Proteins of isolated mitotic chromosome scaffolds from chicken cells

Mitotic chromosomes were isolated from cultured chicken cells and stripped of histones and most loosely bound proteins, leaving the insoluble protein scaffold that runs along each chromatid. The experiment compared cells in which the condensin subunit SMC2 was either expressed or switched off, and this list pools both conditions. Condensin is thought to organise this scaffold during mitosis.

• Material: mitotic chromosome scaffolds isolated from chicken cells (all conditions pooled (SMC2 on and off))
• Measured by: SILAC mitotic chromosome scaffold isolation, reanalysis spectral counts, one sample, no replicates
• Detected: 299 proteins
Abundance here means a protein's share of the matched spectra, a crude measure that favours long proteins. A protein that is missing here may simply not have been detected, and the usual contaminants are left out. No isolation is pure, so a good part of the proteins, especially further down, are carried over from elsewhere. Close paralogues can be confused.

1. NPM1 Nucleophosmin [P16039]	59000 ppm
2. RPS6 Small ribosomal subunit protein eS6 [P47838]	23000 ppm
3. MKI67 Marker of proliferation Ki-67 [A0A8V0XI12]	22000 ppm
4. UTP20 UTP20 small subunit processome component [A0A8V0YC22]	16000 ppm
5. HEATR1 HEAT repeat-containing protein 1 [A0A8V0Y8Z0]	14000 ppm
6. PDCD11 Protein RRP5 homolog [A0A8V0ZNQ3]	13000 ppm
7. NOC3L Nucleolar complex protein 3 homolog [A0A8V0Z576]	9600 ppm
8. MPHOSPH10 U3 small nucleolar ribonucleoprotein protein MPP10 [A0A8V0ZUM7]	9600 ppm
9. WDR75 WD repeat domain 75 [A0A8V0YHC2]	9300 ppm
10. RCJMB04_1i19 Thymopoietin [Q5ZMN6]	9000 ppm
11. CHD4 Chromodomain-helicase-DNA-binding protein 4 [A0A8V0ZGB8]	8400 ppm
12. RCJMB04_2i1 U3 small nucleolar RNA-associated protein 13 C-terminal domain-containing protein [Q5ZMD3]	8400 ppm
13. WDR36 WD repeat domain 36 [A0A8V0YDD9]	8400 ppm
14. NUMA1 Nuclear mitotic apparatus protein 1 [A0A8V0XFM5]	8100 ppm
15. LOC423693 Nucleolar RNA helicase 2 [A0A8V0ZTR5]	8100 ppm
16. NOP56 Nucleolar protein 56 [A0A8V0XR62]	8100 ppm
17. RRP12 RRP12-like protein [Q5ZKD5]	7800 ppm
18. NOP58 Nucleolar protein 58 [A0A8V1A6A3]	7500 ppm
19. UTP4 UTP4 small subunit processome component [A0A8V0XWI9]	7500 ppm
20. PHIP PH-interacting protein [F1NXP9]	7000 ppm
21. KMT2A Histone-lysine N-methyltransferase [A0A8V0ZWT3]	7000 ppm
22. FTSJ3 pre-rRNA 2'-O-ribose RNA methyltransferase FTSJ3 [Q5ZKM1]	7000 ppm
23. SMC3 Structural maintenance of chromosomes protein [Q8AWB8]	6700 ppm
24. SUPT6H Transcription elongation factor SPT6 [A0A8V1AIS5]	6700 ppm
25. SMC1 Structural maintenance of chromosomes protein [Q8AWB7]	6400 ppm
26. DDX18 ATP-dependent RNA helicase [A0A8V0ZNU6]	6400 ppm
27. NOP14 NOP14 nucleolar protein [A0A8V0Z2J9]	6400 ppm
28. MYBBP1A MYB binding protein 1a [A0A8V1AI99]	6400 ppm
29. POLR2C DNA-directed RNA polymerase II subunit RPB3 [E1BV97]	6100 ppm
30. SON SON DNA and RNA binding protein [A0A8V0YE42]	6100 ppm
31. DDB1 DNA damage-binding protein 1 [Q805F9]	6100 ppm
32. ZNF512 Zinc finger protein 512 [A0A8V0Y7S3]	5800 ppm
33. RCJMB04_5m6 RAD21 protein [Q5ZLK3]	5800 ppm
34. NOL11 Nucleolar protein 11 [Q5ZL79]	5800 ppm
35. BRD7 Bromodomain-containing protein 7 [Q5ZKG2]	5500 ppm
36. BMS1 BMS1, ribosome biosis factor [A0A8V0YGR9]	5500 ppm
37. NOL8 Nucleolar protein 8 [A0A8V1A7W3]	5200 ppm
38. RCJMB04_15m14 Uncharacterized protein [Q5ZJT9]	5200 ppm
39. URB1 URB1 ribosome biosis homolog [A0A8V0Y8Q5]	5200 ppm
40. RAI1 Retinoic acid induced 1 [A0A8V0Z8U7]	5200 ppm
41. BAZ2A Bromodomain adjacent to zinc finger domain 2A [A0A8V1A3T5]	5200 ppm
42. LBR Delta(14)-sterol reductase LBR [P23913]	4900 ppm
43. ZMYND8 Zinc finger MYND-type containing 8 [A0A8V1A2C7]	4900 ppm
44. PDS5B Sister chromatid cohesion protein PDS5 homolog B [Q5F3U9]	4900 ppm
45. DDX24 ATP-dependent RNA helicase [A0A8V0Z289]	4900 ppm
46. RCJMB04_14e22 Large ribosomal subunit protein uL3 [Q5ZJZ2]	4900 ppm
47. BAZ1B Tyrosine-protein kinase BAZ1B [A0A8V1AMK9]	4900 ppm
48. POLR2B DNA-directed RNA polymerase subunit beta [A0A8V0XJR3]	4600 ppm
49. SF3A3 Splicing factor 3a subunit 3 [Q5F387]	4600 ppm
50. PARP1 Poly [ADP-ribose] polymerase 1 [P26446]	4600 ppm
51. CDK1 Cyclin-dependent kinase 1 [P13863]	4600 ppm
52. SF3B1 Splicing factor 3B subunit 1 [E1C2C3]	4600 ppm
53. NUP153 Nuclear pore complex protein Nup153 [A0A8V0YGY2]	4600 ppm
54. SUPT5H Transcription elongation factor SPT5 [Q5ZI08]	4600 ppm
55. SMARCA2 SWI/SNF related, matrix associated, actin dependent regulator of chromatin, subfamily a, member 2 [A0A1D5PC01]	4300 ppm
56. URB2 URB2 ribosome biosis homolog [A0A8V0Y6N4]	4300 ppm
57. POM121C POM121 transmembrane nucleoporin C [A0A8V1AKQ9]	4300 ppm
58. IPO5 Importin-5 [A0A8V0XP15]	4300 ppm
59. MCM4 DNA replication licensing factor MCM4 [E1C2U4]	4300 ppm
60. HNRNPH1 Heteroous nuclear ribonucleoprotein H1 [A0A8V0YJ12]	4100 ppm
61. AATF Protein AATF [Q5ZIM6]	4100 ppm
62. AHCTF1 AT-hook containing transcription factor 1 [A0A8V0Y5R2]	4100 ppm
63. LOC776067 E3 SUMO-protein ligase RanBP2 [A0A8V0YU37]	4100 ppm
64. GLYR1 Cytokine-like nuclear factor N-PAC [Q5ZLS7]	4100 ppm
65. LOC107051197 Peter pan homolog [A0A8V0X785]	4100 ppm
66. TOP2A DNA topoisomerase 2-alpha [O42130]	4100 ppm
67. POLR2I RNA polymerase II subunit I [A0A8V0XDJ8]	4100 ppm
68. ATRX DNA helicase [A0A8V0YT68]	4100 ppm
69. VRK1 Serine/threonine-protein kinase VRK1 [A0A8V0YTL9]	4100 ppm
70. HSPA8 Heat shock cognate 71 kDa protein [O73885]	3800 ppm
71. DDX47 Probable ATP-dependent RNA helicase DDX47 [Q5ZLB0]	3800 ppm
72. BCLAF1 BCL2 associated transcription factor 1 [A0A1D5PC74]	3800 ppm
73. SMARCC1 SWI/SNF related BAF chromatin remodeling complex subunit C1 [A0A8V1ADU0]	3800 ppm
74. NUP98 Nuclear pore complex protein Nup98-Nup96 [A0A8V0XI70]	3800 ppm
75. DDX27 Probable ATP-dependent RNA helicase DDX27 [A0A8V0YNF9]	3800 ppm
76. MATR3 Matrin-3 [A0A8V0XTL6]	3800 ppm
77. LMNB2 Lamin-B2 [P14732]	3800 ppm
78. SMARCD2 SWI/SNF related BAF chromatin remodeling complex subunit D2 [A0A8V1A5P7]	3800 ppm
79. UTP14A UTP14A small subunit processome component [A0A8V0YPS6]	3800 ppm
80. PBRM1 Protein polybromo-1 [Q90941]	3800 ppm
81. TOP2B DNA topoisomerase 2-beta [O42131]	3800 ppm
82. BOP1 Ribosome biogenesis protein BOP1 [A0A8V0XXH1]	3500 ppm
83. NOL6 Nucleolar protein 6 [A0A8V0Y6V2]	3500 ppm
84. RPS7 40S ribosomal protein S7 [F1NN16]	3500 ppm
85. chSAP18 Histone deacetylase complex subunit SAP18 [Q90ZH5]	3500 ppm
86. LMNB1 Lamin-B1 [P14731]	3500 ppm
87. ACIN1 Apoptotic chromatin condensation inducer 1 [A0A8V0XM45]	3500 ppm
88. WDR3 WD repeat-containing protein 3 [A0A8V0ZP70]	3500 ppm
89. MYO1G Unconventional myosin-Ig [Q5ZMC2]	3500 ppm
90. SCAF11 SR-related CTD associated factor 11 [A0A8V0YU33]	3500 ppm
91. RPL10A Ribosomal protein [F6SU35]	3200 ppm
92. CDCA8 Borealin [P86346]	3200 ppm
93. A0A8V0X2U7 FACT complex subunit	3200 ppm
94. LOC100859276 RNA binding motif protein 4B [A0A8V0X364]	3200 ppm
95. RIF1 Telomere-associated protein RIF1 [E1C2U2]	3200 ppm
96. NOLC1 Nucleolar and coiled-body phosphoprotein 1 [A0A8V0Z6M3]	3200 ppm
97. CENPI Centromere protein I [Q8AYS7]	3200 ppm
98. NUP210 Nucleoporin 210 [A0A8V1A6M1]	3200 ppm
99. ACD ACD shelterin complex subunit and telomerase recruitment factor [A0A8V0ZPF2]	3200 ppm
100. A0A8V0XHB9 Ig-like domain-containing protein	3200 ppm
101. RPF2 Ribosome production factor 2 homolog [A0A1D5PVA3]	2900 ppm
102. POLR2A 3'-5' exoribonuclease [A0A8V0X8E6]	2900 ppm
103. RCL1 RNA 3'-terminal phosphate cyclase-like protein [A0A8V0YA32]	2900 ppm
104. A0A8V0Z4U8 Ribosomal protein L4	2900 ppm
105. DDX10 Probable ATP-dependent RNA helicase DDX10 [Q5ZJF6]	2900 ppm
106. HNRNPA3 Heteroous nuclear ribonucleoprotein A3 [A0A1D5PXH1]	2900 ppm
107. ARID2 AT-rich interaction domain 2 [A0A8V0YTV6]	2900 ppm
108. CDC5L Cell division cycle 5 like [A0A8V0XY25]	2900 ppm
109. NUP214 Nuclear pore complex protein Nup214 [A0A8V1AHN3]	2900 ppm
110. THRAP3 Thyroid hormone receptor associated protein 3 [F1NY54]	2900 ppm
111. RCJMB04_24e3 CCAAT/enhancer-binding protein zeta [Q5ZIQ7]	2900 ppm
112. EFTUD2 116 kDa U5 small nuclear ribonucleoprotein component [Q5F3X4]	2900 ppm
113. EMG1 18S rRNA (pseudouridine(1248)-N1)-methyltransferase [F1N832]	2900 ppm
114. BAZ1A Bromodomain adjacent to zinc finger domain protein 1A [A0A8V0XR86]	2900 ppm
115. MCM3 DNA replication licensing factor MCM3 [Q5ZMN2]	2600 ppm
116. NOL10 Nucleolar protein 10 [E1BXP3]	2600 ppm
117. NOB1 RNA-binding protein NOB1 [F1NRU5]	2600 ppm
118. ZNF292 Zinc finger protein 292 [A0A8V0XLS8]	2600 ppm
119. NAT10 RNA cytidine acetyltransferase [Q5ZJN3]	2600 ppm
120. NAT1 Eukaryotic translation initiation factor 4 gamma 2 [Q5KTT9]	2600 ppm
121. DCAF13 DDB1- and CUL4-associated factor 13 [Q5ZLK1]	2600 ppm
122. PUM3 Pumilio homolog 3 [A0A8V0YCX6]	2600 ppm
123. EXOSC9 Exosome complex component RRP45 [Q6B7Z6]	2600 ppm
124. MACROH2A1 Core histone macro-H2A.1 [O93327]	2600 ppm
125. PRPF19 Pre-mRNA-processing factor 19 [Q5ZMA2]	2600 ppm
126. HELLS Proliferation-associated SNF2-like protein [A0A8V0ZLT5]	2600 ppm
127. EZH2 Histone-lysine N-methyltransferase EZH2 [A0A8V0Y617]	2600 ppm
128. NXF1 Nuclear RNA export factor 1 [A0A8V0X1Y3]	2600 ppm
129. CKAP2 Cytoskeleton associated protein 2 [A0A8V0XFY2]	2600 ppm
130. DMAP1 DNA methyltransferase 1-associated protein 1 [A0A8V1AAZ2]	2600 ppm
131. TAF4 TATA-box binding protein associated factor 4 [E1BXA9]	2600 ppm
132. SMC5 Structural maintenance of chromosomes protein 5 [Q5ZJY5]	2600 ppm
133. CDC73 Parafibromin [Q5ZLM0]	2600 ppm
134. METAP1 Methionine aminopeptidase 1 [Q5ZIM5]	2600 ppm
135. RUVBL1 RuvB-like helicase [A0A8V1AE58]	2600 ppm
136. RPSA Small ribosomal subunit protein uS2 [P50890]	2300 ppm
137. NHP2 H/ACA ribonucleoprotein complex subunit 2 [A0A8V0YDL2]	2300 ppm
138. RBBP4 Histone-binding protein RBBP4 [Q9W7I5]	2300 ppm
139. HDAC2 Histone deacetylase 2 [P56519]	2300 ppm
140. WDR43 WD repeat domain 43 [A0A8V0Z9V2]	2300 ppm
141. PTRH2 Peptidyl-tRNA hydrolase 2, mitochondrial [E1BWS4]	2300 ppm
142. TAF1 Transcription initiation factor TFIID subunit [A0A8V0YZ12]	2300 ppm
143. RPS27A Ubiquitin-ribosomal protein eS31 fusion protein [P79781]	2300 ppm
144. HNRNPA2B1 Heteroous nuclear ribonucleoprotein A2/B1 [Q5ZME1]	2300 ppm
145. DDX21 RNA helicase [A0A8V0ZUQ0]	2300 ppm
146. UTP18 U3 small nucleolar RNA-associated protein 18 homolog [A0A8V1AGS5]	2300 ppm
147. FAM208B Transcription activation suppressor family member 2 [A0A8V0XW89]	2300 ppm
148. PAF1 RNA polymerase II-associated factor 1 homolog [A0A8V0XVQ2]	2300 ppm
149. CTCF Transcriptional repressor CTCF [Q08705]	2300 ppm
150. SNRNP200 Activating signal cointegrator 1 complex subunit 3 [A0A8V0Z655]	2300 ppm
151. SGO1 Shugoshin 1 [A0A8V0XA15]	2300 ppm
152. NCL Nucleolin [P15771]	2300 ppm
153. PRPF8 Pre-mRNA-processing-splicing factor 8 [A0A8V1ACE0]	2300 ppm
154. CKAP2L Cytoskeleton associated protein 2 like [A0A8V0Z799]	2300 ppm
155. SMARCA5 SNF2 related chromatin remodeling ATPase 5 [A0A8V0Y5Z2]	2300 ppm
156. PHF2 Lysine-specific demethylase PHF2 [A0A8V1AHB5]	2300 ppm
157. M9NCD4 Tripartite motif-containing protein 28	2300 ppm
158. SNW1 SNW domain-containing protein 1 [A0A8V0XNZ1]	2300 ppm
159. BRD4 Bromodomain containing 4 [A0A8V0XER3]	2300 ppm
160. CENPC Centromere protein C [A0A8V0XE50]	2000 ppm
161. LOC121108245 Methyl-CpG binding domain protein 2 [A0A8V0YDP8]	2000 ppm
162. ZNF106 Zinc finger protein 106 [A0A8V0ZAK8]	2000 ppm
163. NOP2 NOP2 nucleolar protein [A0A8V0ZNS4]	2000 ppm
164. HP1BP3 Heterochromatin protein 1-binding protein 3 [Q5ZM33]	2000 ppm
165. NUP88 Nucleoporin 88 [A0A8V1AL56]	2000 ppm
166. SF3B3 Splicing factor 3B subunit 3 [A0A1D6UPS9]	2000 ppm
167. USP5 Ubiquitin carboxyl-terminal hydrolase [A0A8V0ZUX9]	2000 ppm
168. PAK1IP1 p21-activated protein kinase-interacting protein 1-like [Q5ZKU8]	2000 ppm
169. Q90XD9 Staphylococcal nuclease domain-containing protein 1	2000 ppm
170. KAT6A Histone acetyltransferase [A0A8V0Z594]	2000 ppm
171. ATAD2 ATPase family AAA domain-containing protein 2 [A0A8V0XR41]	2000 ppm
172. A0A8V0X5A6 MCM N-terminal domain-containing protein	2000 ppm
173. A0A8V0X6H4 rRNA 2'-O-methyltransferase fibrillarin	2000 ppm
174. RCJMB04_30d2 Large ribosomal subunit protein uL5 [Q5ZI56]	2000 ppm
175. RAE1 Rae1 protein homolog [A0A8V0YXB8]	2000 ppm
176. DDX54 ATP-dependent RNA helicase DDX54 [A0A8V0ZFN9]	2000 ppm
177. ZBTB38 Zinc finger and BTB domain-containing protein 38 [A0A8V0ZSI2]	2000 ppm
178. DDX52 Probable ATP-dependent RNA helicase DDX52 [Q5F3Y6]	2000 ppm
179. SKIC8 Superkiller complex protein 8 [Q5ZJH5]	2000 ppm
180. SMARCB1 SWI/SNF-related matrix-associated actin-dependent regulator of chromatin subfamily B member 1 [Q5ZK40]	2000 ppm
181. DDX1 ATP-dependent RNA helicase DDX1 [Q90WU3]	1700 ppm
182. ACTB Actin, cytoplasmic 1 [P60706]	1700 ppm
183. CTR9 RNA polymerase-associated protein CTR9 homolog [A0A8V0ZFS8]	1700 ppm
184. MGA MAX gene-associated protein [A0A8V0ZDP0]	1700 ppm
185. LOC770705 Integrase [A0A8V0Z7I2]	1700 ppm
186. PHF6 PHD finger protein 6 [A0A8V0YLN3]	1700 ppm
187. RCJMB04_29p4 Pre-mRNA-splicing factor SYF1 [Q5ZI64]	1700 ppm
188. UBR5 E3 ubiquitin-protein ligase UBR5 [A0A8V0YDJ7]	1700 ppm
189. MRI1 Methylthioribose-1-phosphate isomerase [A0A8V0XJU7]	1700 ppm
190. ILF2 Interleukin enhancer binding factor 2 [A0A8V1A7Y0]	1700 ppm
191. A0A023PTR9 Kinesin-like protein	1700 ppm
192. SUV39H2 Histone-lysine N-methyltransferase SUV39H2 [Q5F3W5]	1700 ppm
193. D0VX26 Cytochrome c	1700 ppm
194. FAM98B Family with sequence similarity 98 member B [A0A8V0ZS11]	1700 ppm
195. HNRNPU Heterogeneous nuclear ribonucleoprotein U [A0A8V0XYP5]	1700 ppm
196. TTF1 Transcription termination factor 1 [R4GLV7]	1700 ppm
197. LRWD1 Leucine-rich repeat and WD repeat-containing protein 1 [A0A8V1AHE4]	1700 ppm
198. DDX3X RNA helicase [A0A8V0XGV3]	1700 ppm
199. RRP1B Ribosomal RNA processing 1B [A0A8V0YF84]	1700 ppm
200. NOL9 Polynucleotide 5'-hydroxyl-kinase NOL9 [A0A8V0Z2D6]	1700 ppm
201. RTRAF RNA transcription, translation and transport factor protein [A0A8V0Z4D7]	1700 ppm
202. DNTTIP2 Deoxynucleotidyltransferase terminal interacting protein 2 [A0A8V0ZY18]	1700 ppm
203. PTBP1 Polypyrimidine tract-binding protein 1 [A0A8V1ABY0]	1700 ppm
204. ZNF687 Zinc finger protein 687 [A0A8V1ALB3]	1700 ppm
205. UTP6 UTP6, small subunit processome component [A0A8V1AL12]	1700 ppm
206. RPS8 40S ribosomal protein S8 [A0A8V1A8R2]	1700 ppm
207. PHF14 PHD finger protein 14 [A0A8V0XAW4]	1400 ppm
208. ARHGAP11B Rho GTPase activating protein 11B [A0A8V0ZDX3]	1400 ppm
209. RSL1D1 Ribosomal L1 domain-containing protein 1 [A0A8V0ZD69]	1400 ppm
210. EXOSC7 Ribosomal RNA-processing protein 42 [A0A8V0Z0X7]	1400 ppm
211. CDCA2 Cell division cycle associated 2 [A0A3Q3AKP0]	1400 ppm
212. CENPT Centromere protein T [F1NPG5]	1400 ppm
213. TBP TATA-box-binding protein [O13270]	1400 ppm
214. RAN GTP-binding nuclear protein Ran [P42558]	1400 ppm
215. CENPN Centromere protein N [Q1T765]	1400 ppm
216. GNL3 Guanine nucleotide-binding protein-like 3 [F1NLK0]	1400 ppm
217. SUZ12 SUZ12 polycomb repressive complex 2 subunit [A0A8V1ADX2]	1400 ppm
218. HGH1 Protein HGH1 homolog [A0A8V0Y6C7]	1400 ppm
219. GNL2 Nucleolar GTP-binding protein 2 [A0A8V0YQ98]	1400 ppm
220. HSPA5 Endoplasmic reticulum chaperone BiP [Q90593]	1400 ppm
221. DNAJC9 DnaJ homolog subfamily C member 9 [E1C8S9]	1400 ppm
222. RRP9 U3 small nucleolar RNA-interacting protein 2 [A0A8V1AIT4]	1400 ppm
223. RPRD2 Regulation of nuclear pre-mRNA domain-containing protein 2 [A0A8V1ADY4]	1400 ppm
224. NEIL1 Nei like DNA glycosylase 1 [A0A8V0ZC51]	1400 ppm
225. RLF RLF zinc finger [A0A8V0YP65]	1400 ppm
226. NUP107 Nuclear pore complex protein [A0A8V0YN32]	1400 ppm
227. REXO4 RNA exonuclease 4 [A0A8V1AHV0]	1200 ppm
228. COPA Coatomer subunit alpha [H9L3L2]	1200 ppm
229. RPS20 Small ribosomal subunit protein uS10 [F1NH93]	1200 ppm
230. SIN3A Paired amphipathic helix protein Sin3a [E1BX21]	1200 ppm
231. SMC6 Structural maintenance of chromosomes protein 6 [E1BWW3]	1200 ppm
232. RPL38 Large ribosomal subunit protein eL38 [A0A8V1AME3]	1200 ppm
233. PRIM1 DNA primase [A0A8V1A9G5]	1200 ppm
234. TPM4 Tropomyosin 4 [A0A8V1AIH7]	1200 ppm
235. CENPQ Centromere protein Q [Q1T764]	1200 ppm
236. CENPH Centromere protein H [Q90ZF9]	1200 ppm
237. INCENP Inner centromere protein [P53352]	1200 ppm
238. TAF8 Transcription initiation factor TFIID subunit 8 [Q5ZMS1]	1200 ppm
239. RCJMB04_2o2 Splicing factor 3A subunit 1 [Q5ZM84]	1200 ppm
240. UTP25 U3 small nucleolar RNA-associated protein 25 homolog [Q5ZLG3]	1200 ppm
241. RCJMB04_8n22 U5 small nuclear ribonucleoprotein 40 kDa protein [Q5ZKW7]	1200 ppm
242. MCM5 DNA replication licensing factor MCM5 [Q5ZKL0]	1200 ppm
243. BYSL Bystin like [A0A8V1A650]	1200 ppm
244. RCJMB04_11d7 Ubiquitin carboxyl-terminal hydrolase [Q5ZKF1]	1200 ppm
245. CAPRIN1 Cell cycle associated protein 1 [Q5XNV3]	1200 ppm
246. GSN Gelsolin [O93510]	1200 ppm
247. Q6EE39 Large ribosomal subunit protein eL19	1200 ppm
248. TADA3 Transcriptional adaptor 3 [A0A8V0ZDB9]	1200 ppm
249. EXOSC10 Exosome complex component 10 [A0A8V0ZSG2]	1200 ppm
250. RCJMB04_2g2 RRP1B protein [Q5F481]	1200 ppm
251. TCOF1 Treacle ribosome biosis factor 1 [A0A8V0YL15]	1200 ppm
252. P09244 Tubulin beta-7 chain	1200 ppm
253. LIG3 DNA ligase [A0A8V1ALB9]	1200 ppm
254. MTF2 Metal-response element-binding transcription factor 2 [A0A8V0ZK92]	1200 ppm
255. PABPC1 Polyadenylate-binding protein [A0A8V0YD15]	1200 ppm
256. PHF3 PHD finger protein 3 [A0A8V0X5R8]	1200 ppm
257. TOP1 DNA topoisomerase I [A0A8V0ZIW3]	1200 ppm
258. RPL9 Large ribosomal subunit protein uL6 [A0A1D5NVI1]	1200 ppm
259. PAPD5 Terminal nucleotidyltransferase 4B [A0A1D5PH78]	1200 ppm
260. ING1 Inhibitor of growth protein [A0A1D5PZI6]	1200 ppm
261. RPS3A Small ribosomal subunit protein eS1 [A0A8V0XXX0]	1200 ppm
262. NIP7 60S ribosome subunit biogenesis protein NIP7 homolog [A0A8V0Y567]	1200 ppm
263. BRWD1 Bromodomain and WD repeat-containing protein 1 [A0A8V0YI94]	1200 ppm
264. GAPDH Glyceraldehyde-3-phosphate dehydrogenase [P00356]	870 ppm
265. COIL Coilin [A0A8V1APB5]	870 ppm
266. DOK3 Docking protein 3 [A3R064]	870 ppm
267. IWS1 Interacts with SUPT6H, CTD assembly factor 1 [E1BRQ9]	870 ppm
268. XPO5 Exportin-5 [F1NBL6]	870 ppm
269. NIPBL Nipped-B protein [F1NJ66]	870 ppm
270. UBAP2L Ubiquitin associated protein 2 like [H9L3J8]	870 ppm
271. EIF4A2 Eukaryotic initiation factor 4A-II [Q8JFP1]	870 ppm
272. RFC2 Replication factor C subunit 2 [P53033]	870 ppm
273. SE21Q1b Gag polyprotein [Q03853]	870 ppm
274. SSRP1 FACT complex subunit SSRP1 [Q04678]	870 ppm
275. IK IK cytokine [Q5ZHM2]	870 ppm
276. RCJMB04_4e20 DNA replication licensing factor MCM2 [Q5ZLZ1]	870 ppm
277. RFTN1 Raftlin [Q7SZI5]	870 ppm
278. NUP188 Nucleoporin NUP188 [A0A8V1A9R3]	870 ppm
279. EEF2 Elongation factor 2 [Q90705]	870 ppm
280. DDX31 ATP-dependent RNA helicase [A0A8V1AJY9]	870 ppm
281. TCF20 Transcription factor 20 [A0A8V0Y6B2]	870 ppm
282. UBTF Nucleolar transcription factor 1 [A0A8V1A889]	870 ppm
283. SLTM SAFB-like transcription modulator [A0A8V0ZSL6]	870 ppm
284. LOC107050721 Chromodomain helicase DNA binding protein 3 [A0A8V0X6P8]	870 ppm
285. EHMT1 [histone H3]-lysine(9) N-methyltransferase [A0A3Q2U3H4]	870 ppm
286. POLA2 DNA polymerase alpha subunit B [A0A8V0XAW7]	870 ppm
287. SSB Sjogren syndrome antigen B [A0A8V0ZTE2]	870 ppm
288. CHD1 Chromodomain-helicase-DNA-binding protein 1 [B6ZLK2]	870 ppm
289. PHB1 Prohibitin 1 [P84173]	870 ppm
290. MYH10 Myosin, heavy chain 10, non-muscle [A0A8V1AJQ0]	870 ppm
291. NPAT Nuclear protein, coactivator of histone transcription [A0A8V0XE31]	870 ppm
292. HNRNPD Heteroous nuclear ribonucleoprotein D [A0A8V0XIC8]	870 ppm
293. LARP4B La ribonucleoprotein 4B [A0A8V0XS45]	870 ppm
294. ADNP Activity dependent neuroprotector homeobox [A0A8V0YNF3]	870 ppm
295. RPRD1B Regulation of nuclear pre-mRNA domain containing 1B [A0A8V0YTG0]	870 ppm
296. WHSC1 Histone-lysine N-methyltransferase NSD2 [A0A8V0Z049]	870 ppm
297. ASH2L Set1/Ash2 histone methyltransferase complex subunit ASH2 [A0A8V0Z4L1]	870 ppm
298. SMARCE1 SWI/SNF-related matrix-associated actin-dependent regulator of chromatin subfamily E member 1 [A0A8V0ZQR1]	870 ppm
299. TERF2 Telomeric repeat-binding factor 2 [Q9PU53]	870 ppm

Nucleophosmin, Ki-67 and many small-subunit processome and nucleolar RNA-processing factors rank near the top, consistent with the perichromosomal layer that coats mitotic chromosomes and carries nucleolar material. Cohesin subunits (SMC1, SMC3, RAD21, PDS5B), chromatin remodellers such as CHD4 and BAZ1B, and nuclear envelope proteins such as lamin B1 and LBR are also present. Because the scaffold is a crude insoluble fraction, some ribosomal and other abundant proteins may be carried over rather than being true structural components. Values are each protein's share of all spectral counts, not absolute amounts.